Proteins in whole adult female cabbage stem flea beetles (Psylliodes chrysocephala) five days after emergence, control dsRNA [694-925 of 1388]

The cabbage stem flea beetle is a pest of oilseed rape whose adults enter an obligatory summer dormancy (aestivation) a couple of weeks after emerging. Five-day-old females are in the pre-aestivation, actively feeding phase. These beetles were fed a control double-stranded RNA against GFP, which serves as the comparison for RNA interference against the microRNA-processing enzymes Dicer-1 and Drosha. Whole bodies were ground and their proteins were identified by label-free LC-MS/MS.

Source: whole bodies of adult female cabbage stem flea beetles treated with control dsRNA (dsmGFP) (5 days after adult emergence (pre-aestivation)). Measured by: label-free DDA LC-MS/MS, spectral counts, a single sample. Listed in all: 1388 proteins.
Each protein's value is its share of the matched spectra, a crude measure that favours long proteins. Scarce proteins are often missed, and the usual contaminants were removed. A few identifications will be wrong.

{"rank": 694, "gene": "PSYICH_LOCUS4448", "name": "Tripeptidyl-peptidase 2", "amount (ppm)": 370}
{"rank": 695, "gene": "PSYICH_LOCUS6164", "name": "Motile sperm domain-containing protein 2", "amount (ppm)": 370}
{"rank": 696, "gene": "PSYICH_LOCUS3499", "name": "EGF-like domain-containing protein", "amount (ppm)": 370}
{"rank": 697, "gene": "PSYICH_LOCUS5007", "name": "coproporphyrinogen oxidase", "amount (ppm)": 370}
{"rank": 698, "gene": "PSYICH_LOCUS2599", "name": "Serine protease snake-like", "amount (ppm)": 370}
{"rank": 699, "gene": "PSYICH_LOCUS1713", "name": "Calnexin", "amount (ppm)": 370}
{"rank": 700, "gene": "PSYICH_LOCUS7546", "name": "vesicle-fusing ATPase", "amount (ppm)": 370}
{"rank": 701, "gene": "PSYICH_LOCUS4686", "name": "mannose-1-phosphate guanylyltransferase", "amount (ppm)": 370}
{"rank": 702, "gene": "PSYICH_LOCUS2446", "name": "Thioredoxin domain-containing protein 17", "amount (ppm)": 370}
{"rank": 703, "gene": "PSYICH_LOCUS10988", "name": "Tropomodulin", "amount (ppm)": 370}
{"rank": 704, "gene": "PSYICH_LOCUS1230", "name": "Apoptosis inhibitor 5", "amount (ppm)": 370}
{"rank": 705, "gene": "PSYICH_LOCUS3606", "name": "Carbohydrate kinase PfkB domain-containing protein", "amount (ppm)": 370}
{"rank": 706, "gene": "PSYICH_LOCUS4410", "name": "J domain-containing protein", "amount (ppm)": 370}
{"rank": 707, "gene": "PSYICH_LOCUS432", "name": "Glycine N-methyltransferase", "amount (ppm)": 370}
{"rank": 708, "gene": "PSYICH_LOCUS6016", "name": "Partial AB-hydrolase lipase domain-containing protein", "amount (ppm)": 370}
{"rank": 709, "gene": "PSYICH_LOCUS13647", "name": "RNA helicase", "amount (ppm)": 370}
{"rank": 710, "gene": "PSYICH_LOCUS8376", "name": "Glucose-methanol-choline oxidoreductase N-terminal domain-containing protein", "amount (ppm)": 370}
{"rank": 711, "gene": "PSYICH_LOCUS3182", "name": "C-type lectin domain-containing protein", "amount (ppm)": 370}
{"rank": 712, "gene": "PSYICH_LOCUS1335", "name": "Microtubule-associated protein RP/EB family member 1", "amount (ppm)": 370}
{"rank": 713, "gene": "PSYICH_LOCUS15751", "name": "Uncharacterized protein", "amount (ppm)": 370}
{"rank": 714, "gene": "PSYICH_LOCUS7496", "name": "CLIP domain-containing serine protease", "amount (ppm)": 370}
{"rank": 715, "gene": "PSYICH_LOCUS8605", "name": "Large ribosomal subunit protein uL14", "amount (ppm)": 370}
{"rank": 716, "gene": "PSYICH_LOCUS11366", "name": "Strictosidine synthase conserved region domain-containing protein", "amount (ppm)": 370}
{"rank": 717, "gene": "PSYICH_LOCUS7140", "name": "N-alpha-acetyltransferase 15, NatA auxiliary subunit", "amount (ppm)": 370}
{"rank": 718, "gene": "PSYICH_LOCUS2567", "name": "Sulfide:quinone oxidoreductase, mitochondrial", "amount (ppm)": 370}
{"rank": 719, "gene": "PSYICH_LOCUS3900", "name": "ABC transporter domain-containing protein", "amount (ppm)": 370}
{"rank": 720, "gene": "PSYICH_LOCUS2787", "name": "glycerol kinase", "amount (ppm)": 370}
{"rank": 721, "gene": "PSYICH_LOCUS6243", "name": "DUF19 domain-containing protein", "amount (ppm)": 370}
{"rank": 722, "gene": "PSYICH_LOCUS9059", "name": "Uncharacterized protein", "amount (ppm)": 370}
{"rank": 723, "gene": "PSYICH_LOCUS4182", "name": "Uncharacterized protein", "amount (ppm)": 370}
{"rank": 724, "gene": "PSYICH_LOCUS6375", "name": "Uncharacterized protein", "amount (ppm)": 370}
{"rank": 725, "gene": "PSYICH_LOCUS11679", "name": "Cytochrome P450", "amount (ppm)": 370}
{"rank": 726, "gene": "PSYICH_LOCUS748", "name": "Mitochondrial proton/calcium exchanger protein", "amount (ppm)": 370}
{"rank": 727, "gene": "PSYICH_LOCUS9388", "name": "Indole-3-acetaldehyde oxidase", "amount (ppm)": 370}
{"rank": 728, "gene": "PSYICH_LOCUS5992", "name": "NADH dehydrogenase [ubiquinone] 1 subunit C2", "amount (ppm)": 370}
{"rank": 729, "gene": "PSYICH_LOCUS4723", "name": "Cytochrome b-c1 complex subunit 8", "amount (ppm)": 370}
{"rank": 730, "gene": "PSYICH_LOCUS7983", "name": "Proteasome subunit alpha type", "amount (ppm)": 370}
{"rank": 731, "gene": "PSYICH_LOCUS1967", "name": "40S ribosomal protein S15", "amount (ppm)": 370}
{"rank": 732, "gene": "PSYICH_LOCUS5608", "name": "small monomeric GTPase", "amount (ppm)": 370}
{"rank": 733, "gene": "PSYICH_LOCUS12467", "name": "Ribosomal protein L19", "amount (ppm)": 370}
{"rank": 734, "gene": "PSYICH_LOCUS15557", "name": "Large ribosomal subunit protein eL28", "amount (ppm)": 370}
{"rank": 735, "gene": "PSYICH_LOCUS12039", "name": "Cytochrome P450", "amount (ppm)": 370}
{"rank": 736, "gene": "PSYICH_LOCUS4951", "name": "Cellulase", "amount (ppm)": 370}
{"rank": 737, "gene": "PSYICH_LOCUS5719", "name": "Sphingomyelin phosphodiesterase", "amount (ppm)": 370}
{"rank": 738, "gene": "PSYICH_LOCUS8402", "name": "Large ribosomal subunit protein uL29", "amount (ppm)": 370}
{"rank": 739, "gene": "PSYICH_LOCUS8582", "name": "Protein yellow", "amount (ppm)": 370}
{"rank": 740, "gene": "PSYICH_LOCUS1688", "name": "RNA helicase", "amount (ppm)": 370}
{"rank": 741, "gene": "PSYICH_LOCUS13795", "name": "Actin", "amount (ppm)": 370}
{"rank": 742, "gene": "PSYICH_LOCUS839", "name": "Large ribosomal subunit protein eL21", "amount (ppm)": 370}
{"rank": 743, "gene": "PSYICH_LOCUS2232", "name": "Cargo transport protein erv29", "amount (ppm)": 370}
{"rank": 744, "gene": "PSYICH_LOCUS1177", "name": "Ankyrin", "amount (ppm)": 370}
{"rank": 745, "gene": "PSYICH_LOCUS2439", "name": "glutathione transferase", "amount (ppm)": 370}
{"rank": 746, "gene": "PSYICH_LOCUS7858", "name": "C-type lectin domain-containing protein", "amount (ppm)": 370}
{"rank": 747, "gene": "PSYICH_LOCUS4104", "name": "Nucleolar protein 56", "amount (ppm)": 370}
{"rank": 748, "gene": "PSYICH_LOCUS2953", "name": "UDP-glucuronosyltransferase", "amount (ppm)": 370}
{"rank": 749, "gene": "PSYICH_LOCUS1887", "name": "Uncharacterized protein", "amount (ppm)": 370}
{"rank": 750, "gene": "PSYICH_LOCUS11466", "name": "SRP54-type proteins GTP-binding domain-containing protein", "amount (ppm)": 370}
{"rank": 751, "gene": "PSYICH_LOCUS5341", "name": "Eukaryotic translation initiation factor 5B", "amount (ppm)": 370}
{"rank": 752, "gene": "PSYICH_LOCUS7453", "name": "C-type lectin domain-containing protein", "amount (ppm)": 370}
{"rank": 753, "gene": "PSYICH_LOCUS2647", "name": "10 kDa heat shock protein, mitochondrial", "amount (ppm)": 370}
{"rank": 754, "gene": "PSYICH_LOCUS8292", "name": "Firefly luciferase", "amount (ppm)": 370}
{"rank": 755, "gene": "PSYICH_LOCUS14871", "name": "Ketoreductase domain-containing protein", "amount (ppm)": 370}
{"rank": 756, "gene": "PSYICH_LOCUS106", "name": "GPR158/179 extracellular domain-containing protein", "amount (ppm)": 370}
{"rank": 757, "gene": "PSYICH_LOCUS3204", "name": "RAP domain-containing protein", "amount (ppm)": 370}
{"rank": 758, "gene": "PSYICH_LOCUS7541", "name": "Phosphoacetylglucosamine mutase", "amount (ppm)": 370}
{"rank": 759, "gene": "PSYICH_LOCUS3344", "name": "CHK kinase-like domain-containing protein", "amount (ppm)": 370}
{"rank": 760, "gene": "PSYICH_LOCUS10974", "name": "Uncharacterized protein", "amount (ppm)": 370}
{"rank": 761, "gene": "PSYICH_LOCUS3554", "name": "TAR DNA-binding protein 43", "amount (ppm)": 370}
{"rank": 762, "gene": "PSYICH_LOCUS7359", "name": "AAA+ ATPase domain-containing protein", "amount (ppm)": 370}
{"rank": 763, "gene": "PSYICH_LOCUS14894", "name": "NAC-A/B domain-containing protein", "amount (ppm)": 370}
{"rank": 764, "gene": "PSYICH_LOCUS7248", "name": "Lipase maturation factor", "amount (ppm)": 370}
{"rank": 765, "gene": "PSYICH_LOCUS10448", "name": "Fatty acyl-CoA reductase", "amount (ppm)": 370}
{"rank": 766, "gene": "PSYICH_LOCUS1878", "name": "Copper transport protein ATOX1", "amount (ppm)": 370}
{"rank": 767, "gene": "PSYICH_LOCUS4251", "name": "Neuroglian", "amount (ppm)": 370}
{"rank": 768, "gene": "PSYICH_LOCUS10008", "name": "AP complex subunit beta", "amount (ppm)": 370}
{"rank": 769, "gene": "PSYICH_LOCUS3215", "name": "Glucosidase 2 subunit beta", "amount (ppm)": 370}
{"rank": 770, "gene": "PSYICH_LOCUS2203", "name": "Agenet-like domain-containing protein", "amount (ppm)": 370}
{"rank": 771, "gene": "PSYICH_LOCUS14805", "name": "PWWP domain-containing protein", "amount (ppm)": 370}
{"rank": 772, "gene": "PSYICH_LOCUS9432", "name": "Uncharacterized protein", "amount (ppm)": 370}
{"rank": 773, "gene": "PSYICH_LOCUS12951", "name": "RuvB-like helicase", "amount (ppm)": 370}
{"rank": 774, "gene": "PSYICH_LOCUS310", "name": "thioredoxin-dependent peroxiredoxin", "amount (ppm)": 370}
{"rank": 775, "gene": "PSYICH_LOCUS4489", "name": "Acyl-coenzyme A oxidase", "amount (ppm)": 370}
{"rank": 776, "gene": "PSYICH_LOCUS10883", "name": "Cytochrome c oxidase subunit 4", "amount (ppm)": 370}
{"rank": 777, "gene": "PSYICH_LOCUS15365", "name": "Multifunctional protein CAD", "amount (ppm)": 370}
{"rank": 778, "gene": "PSYICH_LOCUS2394", "name": "Uncharacterized protein", "amount (ppm)": 370}
{"rank": 779, "gene": "PSYICH_LOCUS8435", "name": "C-factor", "amount (ppm)": 370}
{"rank": 780, "gene": "PSYICH_LOCUS15060", "name": "RNA helicase", "amount (ppm)": 370}
{"rank": 781, "gene": "PSYICH_LOCUS8868", "name": "histidine--tRNA ligase", "amount (ppm)": 370}
{"rank": 782, "gene": "PSYICH_LOCUS13405", "name": "Ancient conserved domain protein 2", "amount (ppm)": 370}
{"rank": 783, "gene": "PSYICH_LOCUS6111", "name": "Upstream activation factor subunit spp27", "amount (ppm)": 370}
{"rank": 784, "gene": "PSYICH_LOCUS12890", "name": "Programmed cell death protein 4", "amount (ppm)": 370}
{"rank": 785, "gene": "PSYICH_LOCUS3349", "name": "Rieske domain-containing protein", "amount (ppm)": 370}
{"rank": 786, "gene": "PSYICH_LOCUS7187", "name": "sphinganine-1-phosphate aldolase", "amount (ppm)": 370}
{"rank": 787, "gene": "PSYICH_LOCUS4402", "name": "Inosine-5'-monophosphate dehydrogenase", "amount (ppm)": 370}
{"rank": 788, "gene": "PSYICH_LOCUS12774", "name": "W2 domain-containing protein", "amount (ppm)": 370}
{"rank": 789, "gene": "PSYICH_LOCUS4719", "name": "CN hydrolase domain-containing protein", "amount (ppm)": 370}
{"rank": 790, "gene": "PSYICH_LOCUS11478", "name": "Proteasome subunit beta", "amount (ppm)": 370}
{"rank": 791, "gene": "PSYICH_LOCUS2114", "name": "3-hydroxyacyl-CoA dehydrogenase", "amount (ppm)": 370}
{"rank": 792, "gene": "PSYICH_LOCUS6138", "name": "Uncharacterized protein", "amount (ppm)": 370}
{"rank": 793, "gene": "PSYICH_LOCUS11089", "name": "NADH dehydrogenase [ubiquinone] 1 beta subcomplex subunit 8, mitochondrial", "amount (ppm)": 370}
{"rank": 794, "gene": "PSYICH_LOCUS2469", "name": "Insulin-like growth factor-binding protein complex acid labile subunit", "amount (ppm)": 370}
{"rank": 795, "gene": "PSYICH_LOCUS7317", "name": "EF-hand domain-containing protein", "amount (ppm)": 370}
{"rank": 796, "gene": "PSYICH_LOCUS6009", "name": "SUMO-activating enzyme subunit", "amount (ppm)": 370}
{"rank": 797, "gene": "PSYICH_LOCUS12371", "name": "UV excision repair protein RAD23", "amount (ppm)": 370}
{"rank": 798, "gene": "PSYICH_LOCUS8854", "name": "Vacuolar protein sorting-associated protein 35", "amount (ppm)": 370}
{"rank": 799, "gene": "PSYICH_LOCUS2479", "name": "K Homology domain-containing protein", "amount (ppm)": 370}
{"rank": 800, "gene": "PSYICH_LOCUS6866", "name": "Protein mesh", "amount (ppm)": 370}
{"rank": 801, "gene": "PSYICH_LOCUS2179", "name": "Aldehyde dehydrogenase", "amount (ppm)": 370}
{"rank": 802, "gene": "PSYICH_LOCUS4463", "name": "Nodal modulator 1", "amount (ppm)": 370}
{"rank": 803, "gene": "PSYICH_LOCUS9674", "name": "Vitellogenin domain-containing protein", "amount (ppm)": 370}
{"rank": 804, "gene": "PSYICH_LOCUS13368", "name": "RNA helicase", "amount (ppm)": 370}
{"rank": 805, "gene": "PSYICH_LOCUS12754", "name": "NADH dehydrogenase [ubiquinone] 1 alpha subcomplex subunit 12", "amount (ppm)": 310}
{"rank": 806, "gene": "PSYICH_LOCUS11231", "name": "Peptidase C1A papain C-terminal domain-containing protein", "amount (ppm)": 310}
{"rank": 807, "gene": "PSYICH_LOCUS5564", "name": "Proteasome subunit beta", "amount (ppm)": 310}
{"rank": 808, "gene": "PSYICH_LOCUS1471", "name": "Uncharacterized protein", "amount (ppm)": 310}
{"rank": 809, "gene": "PSYICH_LOCUS7139", "name": "RAVE complex protein Rav1 C-terminal domain-containing protein", "amount (ppm)": 310}
{"rank": 810, "gene": "PSYICH_LOCUS4490", "name": "Cubilin", "amount (ppm)": 310}
{"rank": 811, "gene": "PSYICH_LOCUS9879", "name": "PPPDE domain-containing protein", "amount (ppm)": 310}
{"rank": 812, "gene": "PSYICH_LOCUS6262", "name": "Uncharacterized protein", "amount (ppm)": 310}
{"rank": 813, "gene": "PSYICH_LOCUS3193", "name": "Coronin", "amount (ppm)": 310}
{"rank": 814, "gene": "PSYICH_LOCUS7393", "name": "U1-type domain-containing protein", "amount (ppm)": 310}
{"rank": 815, "gene": "PSYICH_LOCUS2424", "name": "Uncharacterized protein", "amount (ppm)": 310}
{"rank": 816, "gene": "PSYICH_LOCUS4438", "name": "UBC core domain-containing protein", "amount (ppm)": 310}
{"rank": 817, "gene": "PSYICH_LOCUS3958", "name": "Pseudouridine-5'-phosphatase", "amount (ppm)": 310}
{"rank": 818, "gene": "PSYICH_LOCUS3523", "name": "Carboxylic ester hydrolase", "amount (ppm)": 310}
{"rank": 819, "gene": "PSYICH_LOCUS6774", "name": "CHK kinase-like domain-containing protein", "amount (ppm)": 310}
{"rank": 820, "gene": "PSYICH_LOCUS11416", "name": "40S ribosomal protein S25", "amount (ppm)": 310}
{"rank": 821, "gene": "PSYICH_LOCUS13983", "name": "Carboxylic ester hydrolase", "amount (ppm)": 310}
{"rank": 822, "gene": "PSYICH_LOCUS13804", "name": "Ig-like domain-containing protein", "amount (ppm)": 310}
{"rank": 823, "gene": "PSYICH_LOCUS4228", "name": "Ferrochelatase", "amount (ppm)": 310}
{"rank": 824, "gene": "PSYICH_LOCUS479", "name": "ATP synthase subunit g", "amount (ppm)": 310}
{"rank": 825, "gene": "PSYICH_LOCUS1822", "name": "hydroxyacylglutathione hydrolase", "amount (ppm)": 310}
{"rank": 826, "gene": "PSYICH_LOCUS10579", "name": "Digestive cysteine proteinase 1", "amount (ppm)": 310}
{"rank": 827, "gene": "PSYICH_LOCUS85", "name": "Pre-mRNA-processing-splicing factor 8", "amount (ppm)": 310}
{"rank": 828, "gene": "PSYICH_LOCUS14960", "name": "POTRA domain-containing protein", "amount (ppm)": 310}
{"rank": 829, "gene": "PSYICH_LOCUS13153", "name": "Pesticidal crystal protein domain-containing protein", "amount (ppm)": 310}
{"rank": 830, "gene": "PSYICH_LOCUS2487", "name": "DZF domain-containing protein", "amount (ppm)": 310}
{"rank": 831, "gene": "PSYICH_LOCUS10399", "name": "Galactokinase", "amount (ppm)": 310}
{"rank": 832, "gene": "PSYICH_LOCUS49", "name": "Aspartate--tRNA ligase, cytoplasmic", "amount (ppm)": 310}
{"rank": 833, "gene": "PSYICH_LOCUS1015", "name": "Mitochondrial import inner membrane translocase subunit", "amount (ppm)": 310}
{"rank": 834, "gene": "PSYICH_LOCUS11310", "name": "FAS1 domain-containing protein", "amount (ppm)": 310}
{"rank": 835, "gene": "PSYICH_LOCUS5470", "name": "Isoleucine--tRNA ligase, cytoplasmic", "amount (ppm)": 310}
{"rank": 836, "gene": "PSYICH_LOCUS9251", "name": "Multiple inositol polyphosphate phosphatase 1", "amount (ppm)": 310}
{"rank": 837, "gene": "PSYICH_LOCUS12956", "name": "Saccharopine dehydrogenase NADP binding domain-containing protein", "amount (ppm)": 310}
{"rank": 838, "gene": "PSYICH_LOCUS14486", "name": "Sorting nexin-3", "amount (ppm)": 310}
{"rank": 839, "gene": "PSYICH_LOCUS7324", "name": "Nucleoprotein TPR", "amount (ppm)": 310}
{"rank": 840, "gene": "PSYICH_LOCUS11463", "name": "VOC domain-containing protein", "amount (ppm)": 310}
{"rank": 841, "gene": "PSYICH_LOCUS6972", "name": "GDP-mannose 4,6-dehydratase", "amount (ppm)": 310}
{"rank": 842, "gene": "PSYICH_LOCUS9070", "name": "N-acetyltransferase domain-containing protein", "amount (ppm)": 310}
{"rank": 843, "gene": "PSYICH_LOCUS1077", "name": "Coatomer subunit delta", "amount (ppm)": 310}
{"rank": 844, "gene": "PSYICH_LOCUS12028", "name": "Alpha-tubulin N-acetyltransferase", "amount (ppm)": 310}
{"rank": 845, "gene": "PSYICH_LOCUS11807", "name": "Band 7 domain-containing protein", "amount (ppm)": 310}
{"rank": 846, "gene": "PSYICH_LOCUS11507", "name": "Large ribosomal subunit protein uL11", "amount (ppm)": 310}
{"rank": 847, "gene": "PSYICH_LOCUS1388", "name": "Phospholipid/glycerol acyltransferase domain-containing protein", "amount (ppm)": 310}
{"rank": 848, "gene": "PSYICH_LOCUS14712", "name": "Methionine--tRNA ligase, cytoplasmic", "amount (ppm)": 310}
{"rank": 849, "gene": "PSYICH_LOCUS333", "name": "Uncharacterized protein", "amount (ppm)": 310}
{"rank": 850, "gene": "PSYICH_LOCUS6975", "name": "C-type lectin domain-containing protein", "amount (ppm)": 310}
{"rank": 851, "gene": "PSYICH_LOCUS9993", "name": "Acidic leucine-rich nuclear phosphoprotein 32 family member A", "amount (ppm)": 310}
{"rank": 852, "gene": "PSYICH_LOCUS15349", "name": "Acyl-CoA synthetase short-chain family member 3, mitochondrial", "amount (ppm)": 310}
{"rank": 853, "gene": "PSYICH_LOCUS2329", "name": "Exportin-1", "amount (ppm)": 310}
{"rank": 854, "gene": "PSYICH_LOCUS7112", "name": "Tyrosinase copper-binding domain-containing protein", "amount (ppm)": 310}
{"rank": 855, "gene": "PSYICH_LOCUS9302", "name": "Gamma-interferon-inducible lysosomal thiol reductase", "amount (ppm)": 310}
{"rank": 856, "gene": "PSYICH_LOCUS11024", "name": "ribonuclease III", "amount (ppm)": 310}
{"rank": 857, "gene": "PSYICH_LOCUS9688", "name": "Eukaryotic translation initiation factor 2A", "amount (ppm)": 310}
{"rank": 858, "gene": "PSYICH_LOCUS13999", "name": "Prefoldin subunit 5", "amount (ppm)": 310}
{"rank": 859, "gene": "PSYICH_LOCUS12942", "name": "Aminopeptidase N", "amount (ppm)": 310}
{"rank": 860, "gene": "PSYICH_LOCUS12543", "name": "Mitochondrial cytochrome c oxidase subunit VIc/VIIs domain-containing protein", "amount (ppm)": 310}
{"rank": 861, "gene": "PSYICH_LOCUS3112", "name": "ATP synthase subunit f, mitochondrial", "amount (ppm)": 310}
{"rank": 862, "gene": "PSYICH_LOCUS6689", "name": "HMG box domain-containing protein", "amount (ppm)": 310}
{"rank": 863, "gene": "PSYICH_LOCUS1468", "name": "RRM domain-containing protein", "amount (ppm)": 310}
{"rank": 864, "gene": "PSYICH_LOCUS7498", "name": "UBR-type domain-containing protein", "amount (ppm)": 310}
{"rank": 865, "gene": "PSYICH_LOCUS11894", "name": "Large ribosomal subunit protein P2", "amount (ppm)": 310}
{"rank": 866, "gene": "PSYICH_LOCUS3985", "name": "Thioredoxin domain-containing protein", "amount (ppm)": 310}
{"rank": 867, "gene": "PSYICH_LOCUS5185", "name": "Uncharacterized protein", "amount (ppm)": 310}
{"rank": 868, "gene": "PSYICH_LOCUS15595", "name": "Cytochrome P450", "amount (ppm)": 310}
{"rank": 869, "gene": "PSYICH_LOCUS11240", "name": "RRM domain-containing protein", "amount (ppm)": 310}
{"rank": 870, "gene": "PSYICH_LOCUS6751", "name": "Nuclear migration protein nudC", "amount (ppm)": 310}
{"rank": 871, "gene": "PSYICH_LOCUS3405", "name": "RRM domain-containing protein", "amount (ppm)": 310}
{"rank": 872, "gene": "PSYICH_LOCUS5810", "name": "Endocuticle structural glycoprotein SgAbd-2", "amount (ppm)": 310}
{"rank": 873, "gene": "PSYICH_LOCUS14193", "name": "Cytochrome b-c1 complex subunit 7", "amount (ppm)": 310}
{"rank": 874, "gene": "PSYICH_LOCUS7989", "name": "Zinc finger RNA-binding protein", "amount (ppm)": 310}
{"rank": 875, "gene": "Adk3", "name": "GTP:AMP phosphotransferase, mitochondrial", "amount (ppm)": 310}
{"rank": 876, "gene": "PSYICH_LOCUS9402", "name": "Enoyl-CoA hydratase", "amount (ppm)": 310}
{"rank": 877, "gene": "PSYICH_LOCUS10215", "name": "methenyltetrahydrofolate cyclohydrolase", "amount (ppm)": 310}
{"rank": 878, "gene": "PSYICH_LOCUS7265", "name": "Glutathione S-transferase", "amount (ppm)": 310}
{"rank": 879, "gene": "PSYICH_LOCUS624", "name": "Sodium/potassium-transporting ATPase subunit beta-2", "amount (ppm)": 310}
{"rank": 880, "gene": "PSYICH_LOCUS11954", "name": "Peptidase C45 hydrolase domain-containing protein", "amount (ppm)": 310}
{"rank": 881, "gene": "PSYICH_LOCUS4689", "name": "La-related protein 1", "amount (ppm)": 310}
{"rank": 882, "gene": "PSYICH_LOCUS15032", "name": "Cellulase", "amount (ppm)": 310}
{"rank": 883, "gene": "PSYICH_LOCUS2885", "name": "glutathione transferase", "amount (ppm)": 310}
{"rank": 884, "gene": "PSYICH_LOCUS4101", "name": "ENTH domain-containing protein", "amount (ppm)": 310}
{"rank": 885, "gene": "PSYICH_LOCUS8892", "name": "Eukaryotic translation initiation factor 3 subunit L", "amount (ppm)": 310}
{"rank": 886, "gene": "PSYICH_LOCUS12529", "name": "40S ribosomal protein S6", "amount (ppm)": 310}
{"rank": 887, "gene": "PSYICH_LOCUS7862", "name": "Carboxypeptidase", "amount (ppm)": 310}
{"rank": 888, "gene": "PSYICH_LOCUS4529", "name": "ATP synthase F1 subunit epsilon", "amount (ppm)": 310}
{"rank": 889, "gene": "PSYICH_LOCUS4565", "name": "VWFA domain-containing protein", "amount (ppm)": 310}
{"rank": 890, "gene": "PSYICH_LOCUS5605", "name": "Ubiquitin carboxyl-terminal hydrolase", "amount (ppm)": 310}
{"rank": 891, "gene": "PSYICH_LOCUS13882", "name": "Fe2OG dioxygenase domain-containing protein", "amount (ppm)": 310}
{"rank": 892, "gene": "PSYICH_LOCUS8720", "name": "Ras-related protein Rab-11A", "amount (ppm)": 310}
{"rank": 893, "gene": "PSYICH_LOCUS9766", "name": "Long-chain-fatty-acid--CoA ligase", "amount (ppm)": 310}
{"rank": 894, "gene": "PSYICH_LOCUS4499", "name": "Serpin domain-containing protein", "amount (ppm)": 310}
{"rank": 895, "gene": "PSYICH_LOCUS3158", "name": "Nucleolar protein 58", "amount (ppm)": 310}
{"rank": 896, "gene": "PSYICH_LOCUS7914", "name": "isopentenyl-diphosphate Delta-isomerase", "amount (ppm)": 310}
{"rank": 897, "gene": "PSYICH_LOCUS5357", "name": "Uncharacterized protein", "amount (ppm)": 310}
{"rank": 898, "gene": "PSYICH_LOCUS3491", "name": "K Homology domain-containing protein", "amount (ppm)": 310}
{"rank": 899, "gene": "PSYICH_LOCUS12329", "name": "Uncharacterized protein", "amount (ppm)": 310}
{"rank": 900, "gene": "PSYICH_LOCUS3143", "name": "Pentatricopeptide repeat-containing protein", "amount (ppm)": 310}
{"rank": 901, "gene": "PSYICH_LOCUS1831", "name": "Peptidase S1 domain-containing protein", "amount (ppm)": 310}
{"rank": 902, "gene": "PSYICH_LOCUS5197", "name": "Dehydrogenase/reductase SDR family member 4", "amount (ppm)": 310}
{"rank": 903, "gene": "PSYICH_LOCUS13469", "name": "Aldehyde dehydrogenase domain-containing protein", "amount (ppm)": 310}
{"rank": 904, "gene": "PSYICH_LOCUS7374", "name": "26S proteasome non-ATPase regulatory subunit 5", "amount (ppm)": 310}
{"rank": 905, "gene": "PSYICH_LOCUS3289", "name": "Serine protease K12H4.7", "amount (ppm)": 310}
{"rank": 906, "gene": "PSYICH_LOCUS9032", "name": "La protein", "amount (ppm)": 310}
{"rank": 907, "gene": "PSYICH_LOCUS2210", "name": "Proteasome subunit alpha type", "amount (ppm)": 310}
{"rank": 908, "gene": "PSYICH_LOCUS15410", "name": "Transcription factor BTF3", "amount (ppm)": 310}
{"rank": 909, "gene": "PSYICH_LOCUS107", "name": "UDP-N-acetylglucosamine diphosphorylase", "amount (ppm)": 310}
{"rank": 910, "gene": "PSYICH_LOCUS7452", "name": "Superoxide dismutase", "amount (ppm)": 310}
{"rank": 911, "gene": "PSYICH_LOCUS8533", "name": "Enoyl reductase (ER) domain-containing protein", "amount (ppm)": 310}
{"rank": 912, "gene": "PSYICH_LOCUS12174", "name": "Peptidase M3A/M3B catalytic domain-containing protein", "amount (ppm)": 310}
{"rank": 913, "gene": "PSYICH_LOCUS5758", "name": "Glycine--tRNA ligase", "amount (ppm)": 310}
{"rank": 914, "gene": "PSYICH_LOCUS2442", "name": "Aminotransferase class I/classII large domain-containing protein", "amount (ppm)": 310}
{"rank": 915, "gene": "PSYICH_LOCUS10171", "name": "Failed axon connections", "amount (ppm)": 310}
{"rank": 916, "gene": "PSYICH_LOCUS7971", "name": "Proteasome subunit alpha type", "amount (ppm)": 310}
{"rank": 917, "gene": "PSYICH_LOCUS2840", "name": "Proteasome subunit alpha type", "amount (ppm)": 310}
{"rank": 918, "gene": "PSYICH_LOCUS2108", "name": "Uncharacterized protein", "amount (ppm)": 310}
{"rank": 919, "gene": "PSYICH_LOCUS14987", "name": "Titin", "amount (ppm)": 310}
{"rank": 920, "gene": "PSYICH_LOCUS12972", "name": "Macro domain-containing protein", "amount (ppm)": 310}
{"rank": 921, "gene": "PSYICH_LOCUS14790", "name": "c-Myc-binding protein", "amount (ppm)": 310}
{"rank": 922, "gene": "PSYICH_LOCUS8527", "name": "Pyrroline-5-carboxylate reductase", "amount (ppm)": 310}
{"rank": 923, "gene": "PSYICH_LOCUS1659", "name": "Protein kinase domain-containing protein", "amount (ppm)": 310}
{"rank": 924, "gene": "PSYICH_LOCUS7741", "name": "RNA helicase", "amount (ppm)": 310}
{"rank": 925, "gene": "PSYICH_LOCUS15400", "name": "Alanine--glyoxylate aminotransferase", "amount (ppm)": 310}